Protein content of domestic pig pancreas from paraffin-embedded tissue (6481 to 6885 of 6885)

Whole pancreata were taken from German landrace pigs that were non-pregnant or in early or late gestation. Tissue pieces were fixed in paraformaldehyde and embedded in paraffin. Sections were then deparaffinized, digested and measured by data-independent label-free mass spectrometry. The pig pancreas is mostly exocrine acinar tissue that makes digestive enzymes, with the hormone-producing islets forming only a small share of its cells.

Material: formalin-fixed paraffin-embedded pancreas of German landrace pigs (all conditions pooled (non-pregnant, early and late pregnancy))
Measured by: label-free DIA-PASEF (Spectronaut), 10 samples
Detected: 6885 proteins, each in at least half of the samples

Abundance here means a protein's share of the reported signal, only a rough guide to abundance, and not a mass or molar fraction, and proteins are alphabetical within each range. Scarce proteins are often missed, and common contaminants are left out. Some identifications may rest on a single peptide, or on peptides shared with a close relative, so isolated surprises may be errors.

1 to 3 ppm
ABL1 (Tyrosine-protein kinase); ABRACL (Hdc homolog, cell cycle regulator); ACTR6 (Actin related protein 6); ADAM15 (ADAM metallopeptidase domain 15); ADAT1 (tRNA-specific adenosine deaminase 1); ADGRB1 (Adhesion G protein-coupled receptor B1); AHR (Aryl hydrocarbon receptor); AMN1 (Protein AMN1 homolog); ANGEL2 (Angel homolog 2); ANKRD27 (Ankyrin repeat domain 27); ANKRD39 (Ankyrin repeat domain 39); AP3M2 (AP-3 complex subunit mu-2); AP5Z1 (Adaptor related protein complex 5 subunit zeta 1); APC (Adenomatous polyposis coli protein); APCS (Serum amyloid P-component); ARL2BP (ADP-ribosylation factor-like protein 2-binding protein); ATG14 (Autophagy related 14); ATN1 (Atrophin-1); ATP23 (Mitochondrial inner membrane protease ATP23); ATRIP (ATR-interacting protein); B4GALT7 (Beta-1,4-galactosyltransferase); BCL2L15 (BCL2 like 15); BCL7C (BAF chromatin remodeling complex subunit BCL7C); BCL9L (BCL9 like); BICRAL (BICRA like chromatin remodeling complex associated protein); BPTF (Bromodomain PHD finger transcription factor); BRD1 (Bromodomain containing 1); C1R (complement subcomponent C1r).
CACNA2D2 (Calcium voltage-gated channel auxiliary subunit alpha2delta 2); CALCRL (Calcitonin gene-related peptide type 1 receptor); CAMKK2 (Calcium/calmodulin dependent protein kinase kinase 2); CAMSAP2 (Calmodulin regulated spectrin associated protein family member 2); CBFB (Core-binding factor subunit beta); CBR2 (Carbonyl reductase [NADPH] 2); CCDC59 (Coiled-coil domain containing 59); CCL16 (C-C motif chemokine); CCNL1 (Cyclin-L1); CCNQ (Cyclin-Q); CD68 (Lysosome-associated membrane glycoprotein 2-like luminal domain-containing protein); CDAN1 (Codanin 1); CDC23 (Cell division cycle 23); CDH16 (Cadherin 16); CDK18 (Cyclin dependent kinase 18); CERS4 (Ceramide synthase 4); CFAP298 (Cilia and flagella associated protein 298); CHN2 (Chimaerin); CHRAC1 (Chromatin accessibility complex subunit 1); CHRM2 (Muscarinic acetylcholine receptor M2); CLIP2 (CAP-Gly domain containing linker protein 2); CLK2 (dual-specificity kinase); CLN3 (Battenin); CMC2 (COX assembly mitochondrial protein); CNEP1R1 (Nuclear envelope phosphatase-regulatory subunit 1); CPEB2 (Cytoplasmic polyadenylation element binding protein 2); CPNE2 (Copine 2); CPNE4 (Copine 4).
CRACD (Capping protein inhibiting regulator of actin dynamics); CREB3L1 (cAMP responsive element binding protein 3 like 1); CRIM1 (Cysteine rich transmembrane BMP regulator 1); CSGALNACT2 (Hexosyltransferase); CSNK1G1 (Casein kinase I isoform gamma-1); CTTNBP2NL (CTTNBP2 N-terminal like); DCBLD2 (Discoidin, CUB and LCCL domain containing 2); DDB2 (DNA damage-binding protein 2); DENND4B (DENN domain containing 4B); DHX38 (RNA helicase); DLK2 (Protein delta homolog 2); DNAJC22 (DnaJ homolog subfamily C member 22); DNASE1L1 (Deoxyribonuclease-1-like 1); DNMBP (Dynamin-binding protein); DOP1B (DOP1 leucine zipper like protein B); DOT1L (Histone-lysine N-methyltransferase, H3 lysine-79 specific); DPCD (Protein DPCD); DUSP11 (Dual specificity phosphatase 11); DUSP22 (Dual specificity phosphatase 22); EDRF1 (Erythroid differentiation regulatory factor 1); EED (Embryonic ectoderm development); EEPD1 (Endonuclease/exonuclease/phosphatase family domain-containing protein 1); EMILIN3 (Elastin microfibril interfacer 3); EMSY (BRCA2-interacting transcriptional repressor EMSY isoform 1); ERCC6 (ERCC excision repair 6, chromatin remodeling factor); ESS2 (Ess-2 splicing factor homolog); FBRS (Fibrosin); FCGR3A (Low affinity immunoglobulin gamma Fc region receptor III-A).
FSTL1 (Follistatin-related protein 1); FZD7 (Frizzled class receptor 7); GFI1 (Growth factor independent 1 transcriptional repressor); GFRA2 (GDNF family receptor alpha); GGNBP2 (Gametogenetin-binding protein 2); GNB5 (Guanine nucleotide-binding protein subunit beta-5); GTF2H5 (General transcription and DNA repair factor IIH subunit TFB5); GXYLT1 (Glucoside xylosyltransferase 1); GZF1 (GDNF inducible zinc finger protein 1); HAMP (Hepcidin); HAPLN4 (Hyaluronan and proteoglycan link protein 4); HELZ (Helicase with zinc finger); HLTF (Helicase like transcription factor); HMGXB3 (HMG-box containing 3); HPS6 (Hermansky-Pudlak syndrome 6 protein homolog); IDH3B (Isocitrate dehydrogenase [NAD] subunit beta, mitochondrial); IGFBP6 (Insulin like growth factor binding protein 6); INO80C (INO80 complex subunit C); IPO11 (Importin 11); IRAK1 (Interleukin 1 receptor associated kinase 1); ITGB3 (Integrin beta); ITGB6 (Integrin beta-6); JAG1 (Delta-like protein); KANSL2 (KAT8 regulatory NSL complex subunit 2); KDM4B (Lysine demethylase 4B); KDM6A ([histone H3]-trimethyl-L-lysine(27) demethylase); KIFAP3 (Kinesin associated protein 3); KIZ (Centrosomal protein kizuna).
KLF12 (Kruppel like factor 12); KPNA5 (Importin subunit alpha); LAMA3 (Laminin subunit alpha 3); LARGE2 (LARGE xylosyl- and glucuronyltransferase 2); LENG8 (Leukocyte receptor cluster member 8); LGALS2 (Galectin-2); LGR4 (Leucine-rich repeat-containing G-protein coupled receptor 4); LHFPL2 (LHFPL tetraspan subfamily member 2); LIPE (Hormone-sensitive lipase); LONP2 (Lon protease homolog 2, peroxisomal); LOX (Protein-lysine 6-oxidase); LRCH3 (Leucine rich repeats and calponin homology domain containing 3); LRRK2 (non-specific serine/threonine protein kinase); LSAMP (Limbic system associated membrane protein); LTO1 (LTO1 maturation factor of ABCE1); LYVE1 (Lymphatic vessel endothelial hyaluronan receptor 1); MAD2L1 (Mitotic arrest deficient 2 like 1); MAD2L1BP (MAD2L1 binding protein); MALSU1 (Mitochondrial assembly of ribosomal large subunit 1); MBIP (MAP3K12 binding inhibitory protein 1); MCM6 (DNA replication licensing factor MCM6); MED27 (Mediator of RNA polymerase II transcription subunit 27); MEN1 (Menin); METTL25B (Methyltransferase like 25B); MGA (Maltase-glucoamylase (Alpha-glucosidase)); MGAT5 (alpha-1,6-mannosyl-glycoprotein 6-beta-N-acetylglucosaminyltransferase); MGP (Matrix Gla protein); MITD1 (Microtubule interacting and trafficking domain containing 1).
MNAT1 (CDK-activating kinase assembly factor MAT1); MNT (MAX network transcriptional repressor); MORC3 (MORC family CW-type zinc finger 3); MTG2 (Mitochondrial ribosome associated GTPase 2); MTMR1 (Phosphatidylinositol-3,5-bisphosphate 3-phosphatase); NAALAD2 (N-acetylated alpha-linked acidic dipeptidase 2); NAV2 (Neuron navigator 2); NCKIPSD (NCK interacting protein with SH3 domain); NDST2 ([heparan sulfate]-glucosamine N-sulfotransferase); NIPBL (Nipped-B protein); NKRF (NFKB repressing factor); NME4 (Nucleoside diphosphate kinase); NME6 (Nucleoside diphosphate kinase); NOTCH1 (Neurogenic locus notch homolog protein 1); NR5A1 (Steroidogenic factor 1); NSD3 (Histone-lysine N-methyltransferase NSD3 isoform X1); NUDT15 (Nudix hydrolase 15); OBSL1 (Obscurin like cytoskeletal adaptor 1); ORC3 (Origin recognition complex subunit 3); OXA1L (Mitochondrial inner membrane protein OXA1L); P3H4 (Prolyl 3-hydroxylase family member 4 (inactive)); PANK2 (Pantothenate kinase 2); PARD3B (Par-3 family cell polarity regulator beta); PARP12 (Poly(ADP-ribose) polymerase family member 12); PCDHGA4 (Protocadherin gamma subfamily A, 4); PDCD2L (Programmed cell death 2 like); PDZRN3 (PDZ domain containing ring finger 3); PEAR1 (Platelet endothelial aggregation receptor 1).
PEX12 (Peroxisome assembly protein 12); PEX26 (Peroxisomal biogenesis factor 26); PGS1 (CDP-diacylglycerol--glycerol-3-phosphate 3-phosphatidyltransferase); PHC2 (Polyhomeotic homolog 2); PHF14 (PHD finger protein 14); PIGA (phosphatidylinositol N-acetylglucosaminyltransferase); PIGH (Phosphatidylinositol glycan anchor biosynthesis class H); PIK3C2A (Phosphatidylinositol-4-phosphate 3-kinase catalytic subunit type 2 alpha); PINX1 (PIN2/TERF1-interacting telomerase inhibitor 1 isoform 1); PKNOX1 (Homeobox protein PKNOX1 isoform 1); PLA2G12B (Phospholipase A2 group XIIB); PLB1 (Phospholipase B1, membrane-associated); PLD1 (Phospholipase); PLD2 (Phospholipase); POLR1H (DNA-directed RNA polymerase subunit); POLR3B (DNA-directed RNA polymerase subunit beta); PPDPF (Pancreatic progenitor cell differentiation and proliferation factor); PPM1E (Protein phosphatase, Mg2+/Mn2+ dependent 1E); PPP1R13B (Protein phosphatase 1 regulatory subunit 13B); PPP1R37 (Protein phosphatase 1 regulatory subunit 37); PRDM16 (PR/SET domain 16); PRDM2 (PR/SET domain 2); PRKCE (protein kinase C); PRR14 (Proline rich 14); PSMG4 (Proteasome assembly chaperone 4); PTN (Pleiotrophin); PTP4A3 (Protein tyrosine phosphatase 4A3); PTPRU (protein-tyrosine-phosphatase).
PTRH1 (peptidyl-tRNA hydrolase); R3HDM4 (R3H domain containing 4); RAB12 (RAB12, member RAS onco family); RAB15 (RAB15, member RAS oncogene family); RAD18 (RING-type E3 ubiquitin transferase); RASA2 (RAS p21 protein activator 2); RASEF (RAS and EF-hand domain containing); RBP7 (Retinol binding protein 7); RCSD1 (RCSD domain containing 1); RECK (Reversion inducing cysteine rich protein with kazal motifs); RERE (Arginine-glutamic acid dipeptide repeats); RFXANK (Regulatory factor X associated ankyrin containing protein); RNF4 (RING-type E3 ubiquitin transferase); ROBO4 (Roundabout guidance receptor 4); ROGDI (Protein rogdi homolog); RPP25 (Ribonuclease P and MRP subunit p25); RPS6KA1 (Ribosomal protein S6 kinase); RSPRY1 (RING finger and SPRY domain-containing protein 1); RXYLT1 (Ribitol xylosyltransferase 1); RYBP (RING1 and YY1 binding protein); SAMD4B (Sterile alpha motif domain containing 4B); SDF2 (Stromal cell derived factor 2); SELP (Selectin P); SERPINA7 (Thyroxine-binding globulin); SERPINB8 (Serpin peptidase inhibitor, clade B (Ovalbumin), member 8); SERPINE2 (Serpin domain-containing protein); SETD1B (SET domain containing 1B, histone lysine methyltransferase); SGF29 (SAGA complex associated factor 29).
SHANK3 (SH3 and multiple ankyrin repeat domains 3); SIRT4 (NAD-dependent protein lipoamidase sirtuin-4, mitochondrial); SLC18A3 (Solute carrier family 18 member A3); SLC25A35 (Solute carrier family 25 member 35); SLC25A40 (Mitochondrial glutathione transporter SLC25A40); SLC31A2 (Copper transport protein); SLC35A1 (CMP-sialic acid transporter isoform X1); SLC35C2 (Solute carrier family 35 member C2); SLC41A3 (Solute carrier family 41 member); SLC8A2 (Solute carrier family 8 member A2); SMIM11 (Small integral membrane protein 11); SMOC1 (SPARC related modular calcium binding 1); SMURF2 (E3 ubiquitin-protein ligase); SNRNP48 (Small nuclear ribonucleoprotein U11/U12 subunit 48); SNX16 (Sorting nexin 16); SNX19 (Sorting nexin 19); SOWAHB (Sosondowah ankyrin repeat domain family member B); SOX10 (Transcription factor SOX-10); SPECC1 (Sperm antigen with calponin homology and coiled-coil domains 1); SPP2 (Secreted phosphoprotein 24); SRPX (Sushi repeat containing protein X-linked); SUPT7L (SPT7 like, STAGA complex gamma subunit); SWSAP1 (SWIM-type zinc finger 7 associated protein 1); SYDE1 (Synapse defective Rho GTPase homolog 1); SYN1 (Synapsin-1); SYNJ2 (phosphoinositide 5-phosphatase); TADA3 (Transcriptional adapter 3); TAF9B (TATA-box binding protein associated factor 9b).
TAPBPL (TAP binding protein like); TBC1D8 (TBC1 domain family member 8); TCN1 (Transcobalamin-1); TCP11L2 (T-complex 11 like 2); TEN1 (TEN1 subunit of CST complex); TGFB3 (Transforming growth factor beta-3 proprotein); THAP12 (THAP domain containing 12); TMC4 (Transmembrane channel-like protein); TMCC1 (Transmembrane and coiled-coil domain family 1); TMEM208 (Transmembrane protein 208); TMEM40 (Transmembrane protein 40); TNFAIP2 (TNF alpha induced protein 2); TNIP1 (TNFAIP3 interacting protein 1); TP53INP2 (Tumor protein p53 inducible nuclear protein 2); TRAF4 (TNF receptor-associated factor); TRAF5 (TNF receptor-associated factor); TRIM27 (RING-type E3 ubiquitin transferase); TRIM36 (RING-type E3 ubiquitin transferase); TRMT1L (TRMT1-like protein); TRNAU1AP (tRNA selenocysteine 1-associated protein 1); TSPYL1 (TSPY like 1); TTC33 (Tetratricopeptide repeat domain 33); TWNK (Twinkle mtDNA helicase); TYW3 (tRNA wybutosine-synthesizing protein 3 homolog); UBE3D (E3 ubiquitin-protein ligase E3D); UIMC1 (BRCA1-A complex subunit RAP80); UQCC1 (Ubiquinol-cytochrome c reductase complex assembly factor 1); USP12 (ubiquitinyl hydrolase 1).
USP33 (Ubiquitin carboxyl-terminal hydrolase); USP36 (Ubiquitin specific peptidase 36); UTP6 (UTP6 small subunit processome component); VANGL1 (Vang-like protein); WASF3 (Wiskott-Aldrich syndrome protein family member); WDR54 (WD repeat domain 54); WDR75 (WD repeat domain 75); WHAMM (WAS protein homolog associated with actin, golgi membranes and microtubules); WIPF1 (WAS/WASL interacting protein family member 1); YJU2 (Splicing factor YJU2); ZBP1 (Z-binding domain-containing protein); ZBTB14 (Zinc finger and BTB domain containing 14); ZBTB2 (Histone-lysine N-methyltransferase NSD2 isoform X1); ZBTB7B (Zinc finger and BTB domain containing 7B); ZC3H6 (Zinc finger CCCH-type containing 6); ZER1 (Zyg-11 related cell cycle regulator); ZFP62 (ZFP62 zinc finger protein); ZFX/ZFY (Zinc finger X-chromosomal protein); ZFYVE9 (Zinc finger FYVE domain-containing protein); ZMYM3 (Zinc finger MYM-type containing 3); ZNF316 (Zinc finger protein 316); ZNF318 (Zinc finger protein 318); ZNF362 (Zinc finger protein 362); ZNF512B (Zinc finger protein 512B); ZNF574 (Zinc finger protein 574).

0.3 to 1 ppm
AFAP1L2 (Actin filament associated protein 1 like 2); AMZ2 (Archaemetzincin-2); AP5S1 (Adaptor related protein complex 5 subunit sigma 1); ATP2B3 (Calcium-transporting ATPase); BAP1 (Ubiquitin carboxyl-terminal hydrolase BAP1); BBS2 (Bardet-Biedl syndrome 2 protein homolog); BICC1 (BicC family RNA binding protein 1); BICRA (BRD4 interacting chromatin remodeling complex associated protein); C10orf143 (Chromosome 10 open reading frame 143); C2CD2 (C2 calcium dependent domain containing 2); CBX6 (Chromobox 6); CCM2 (CCM2 scaffold protein); CDH19 (Cadherin 19); CEP350 (Centrosome-associated protein 350); CMTM8 (CKLF like MARVEL transmembrane domain containing 8); CSNK1G3 (Casein kinase I isoform gamma-3); DYNC1I1 (Cytoplasmic dynein 1 intermediate chain 1 isoform X1); EAPP (E2F associated phosphoprotein); EYA3 (Eyes absent homolog); F13B (Coagulation factor XIII B chain); FAM241A (Adaptor related protein complex 1 associated regulatory protein); FBXL17 (F-box and leucine rich repeat protein 17); GALNT6 (Polypeptide N-acetylgalactosaminyltransferase).
GEMIN7 (Gem nuclear organelle associated protein 7); GTF2H4 (General transcription factor IIH subunit 4); HMGXB4 (HMG-box containing 4); IFT43 (Intraflagellar transport 43); IGF1 (Insulin-like growth factor 1); IL6ST (Interleukin 6 signal transducer); ING4 (Inhibitor of growth family member 4); IRS2 (Insulin receptor substrate 2); KAT6A (Histone acetyltransferase); KDM4A ([histone H3]-trimethyl-L-lysine(9) demethylase); KIF5C (Kinesin-like protein); KMT5A ([histone H4]-lysine(20) N-methyltransferase); LEPROT (Leptin receptor gene-related protein); LRP11 (LDL receptor related protein 11); LTBP3 (Latent transforming growth factor beta binding protein 3); LZTR1 (Leucine zipper like transcription regulator 1); MAML1 (Mastermind like transcriptional coactivator 1); MCUR1 (Mitochondrial calcium uniporter regulator 1); MRM1 (rRNA methyltransferase 1, mitochondrial); MRPS31 (Small ribosomal subunit protein mS31); MTG1 (Mitochondrial ribosome associated GTPase 1); NARS2 (asparagine--tRNA ligase); NBL1 (Neuroblastoma suppressor of tumorigenicity 1).
NFATC1 (Nuclear factor of activated T-cells, cytoplasmic 1); NFKBIL1 (NF-kappa-B inhibitor-like protein 1); NLRX1 (NLR family member X1); OTUD5 (ubiquitinyl hydrolase 1); P4HTM (Prolyl 4-hydroxylase, transmembrane); PCGF6 (Polycomb group ring finger 6); PCSK5 (Proprotein convertase subtilisin/kexin type 5); PET117 (PET117 cytochrome c oxidase chaperone); PIK3R2 (Phosphoinositide-3-kinase regulatory subunit 2); PLCL1 (Phosphoinositide phospholipase C); PMS1 (PMS1 homolog 1, mismatch repair system component); POLH (DNA polymerase eta); PRKAG2 (Protein kinase AMP-activated non-catalytic subunit gamma 2); RAPGEFL1 (Rap guanine nucleotide exchange factor like 1); SDR42E1 (Short chain dehydrogenase/reductase family 42E, member 1); SEMA3E (Semaphorin 3E); SEMA4D (Semaphorin 4D); SH3D21 (SH3 domain containing 21); SIRT1 (Deacetylase sirtuin-type domain-containing protein); SLC39A9 (Zinc transporter ZIP9); SLC5A9 (Solute carrier family 5 member 9); SNRNP35 (U11/U12 small nuclear ribonucleoprotein 35 kDa protein); SPP1 (Osteopontin).
SPRY1 (Protein sprouty homolog 1); SSTR1 (Somatostatin receptor 1); SYPL2 (Synaptophysin like 2); TATDN2 (TatD DNase domain containing 2); TENM3 (Teneurin transmembrane protein 3); TEPSIN (AP-4 complex accessory subunit tepsin); TFF3 (Trefoil factor 3); TRMT12 (tRNA methyltransferase 12 homolog); TSPAN9 (Tetraspanin-9); TTYH1 (Protein tweety homolog); UBA52 (Ubiquitin-ribosomal protein eL40 fusion protein); UBE2A (Ubiquitin conjugating enzyme E2 A); USP3 (ubiquitinyl hydrolase 1); ZDHHC17 (Palmitoyltransferase); ZDHHC6 (Palmitoyltransferase); ZFAND5 (Zinc finger AN1-type containing 5); ZMYM2 (Zinc finger MYM-type containing 2); ZNF668 (Zinc finger protein 668).

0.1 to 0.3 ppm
ATF5 (Activating transcription factor 5); DTX3 (E3 ubiquitin-protein ligase); HCFC2 (Host cell factor C2); MRS2 (Magnesium transporter); MUC13 (Mucin 13, cell surface associated); NPRL2 (NPR2 like, GATOR1 complex subunit); PRLR (Prolactin receptor); SS18L1 (SS18L1 subunit of BAF chromatin remodeling complex); SSH2 (protein-serine/threonine phosphatase); TFAP4 (Transcription factor AP-4); TLK1 (Tousled like kinase 1); ZNF16 (Zinc finger protein 16); ZNF853 (Zinc finger protein 853).